LOC100283991 Shikimate kinase family protein in Zea mays

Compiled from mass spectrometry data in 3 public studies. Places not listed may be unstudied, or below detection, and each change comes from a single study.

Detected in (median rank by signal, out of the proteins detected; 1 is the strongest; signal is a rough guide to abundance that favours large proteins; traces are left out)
leaf; rank 570 of 1500 (3 studies, 570 to 810)

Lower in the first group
PEG osmotic stress vs control in tolerant line [leaves of popcorn maize seedlings of the osmotic-tolerant inbred line 1824-2]: 3.5-fold (n=3)
PEG osmotic stress vs control in sensitive line [leaves of popcorn maize seedlings of the osmotic-sensitive inbred line 1877-3]: 6.8-fold (n=3)